# TUBB7, Tubulin beta-7 chain, Zea mays

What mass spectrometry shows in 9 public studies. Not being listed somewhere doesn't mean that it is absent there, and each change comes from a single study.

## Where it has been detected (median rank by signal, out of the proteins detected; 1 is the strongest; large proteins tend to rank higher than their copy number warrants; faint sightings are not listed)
root  no. 180 of 1000 (5 studies, 120 to 280)
root (Zea mays with Herbaspirillum seropedicae)  no. 310 of 1000 (1 study)
embryo  no. 450 of 1700 (1 study)
leaf  no. 490 of 1400 (2 studies, 120 to 850)
callus  no. 820 of 1400 (1 study)

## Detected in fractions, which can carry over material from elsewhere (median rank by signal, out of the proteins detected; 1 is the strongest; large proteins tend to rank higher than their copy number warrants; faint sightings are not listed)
root, soluble fraction  no. 290 of 1100 (1 study)
leaf, depleted of abundant proteins  no. 470 of 2100 (1 study)

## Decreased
callus induced from immature embryo (one month) vs immature embryo — callus induced in culture from immature zygotic embryos of maize Tuxpeño VS-535 vs immature zygotic embryos of maize Tuxpeño VS-535 — 2.1x (n=3)
callus induced from mature embryo (one month) vs mature embryo — callus induced in culture from mature zygotic embryos of maize Tuxpeño VS-535 vs mature zygotic embryos of maize Tuxpeño VS-535 — 3.4x (n=3)